Lrch3 Leucine rich repeats and calponin homology domain containing 3, Rattus norvegicus [D4A8M4]

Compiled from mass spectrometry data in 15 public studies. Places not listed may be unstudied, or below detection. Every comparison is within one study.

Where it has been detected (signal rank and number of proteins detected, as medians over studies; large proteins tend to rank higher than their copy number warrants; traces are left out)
spermatocytes [no. 2100 of 4300 (1 study)]
Sertoli cells [no. 2200 of 4400 (1 study)]
NR8383 cells [no. 2800 of 6000 (1 study)]
heart primordium [no. 3200 of 7200 (1 study)]
lung [no. 3400 of 7600 (2 studies, 3200 to 3600)]
primitive heart tube [no. 3400 of 7100 (1 study)]
left ventricle [no. 3100 of 5400 (1 study)]
left atrium [no. 3300 of 5600 (1 study)]
right ventricle [no. 3400 of 5300 (1 study)]
INS-1E cells [no. 4700 of 10000 (1 study)]
glomerulus [no. 3700 of 6200 (1 study)]
heart [no. 3900 of 6700 (1 study)]
neurointermediate lobe of pituitary [no. 4000 of 7000 (1 study)]
cardiomyocytes [no. 3600 of 5500 (1 study)]
bone marrow mesenchymal stromal cells [no. 4200 of 7300 (1 study)]
cultured neuronal cells [no. 4100 of 6300 (1 study)]
kidney tubules [no. 3900 of 5900 (1 study)]
right atrium [no. 3900 of 5700 (1 study)]
kidney [no. 4700 of 7600 (2 studies, 4200 to 5100)]

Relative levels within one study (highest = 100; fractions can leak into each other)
fractions of INS-1E cells: nucleus 100, membranes 63, cytoplasm 52, whole 43

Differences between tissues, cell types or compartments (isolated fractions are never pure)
nucleus vs total lysate — Rattus norvegicus INS-1E cells — 2.2-fold higher (n=3)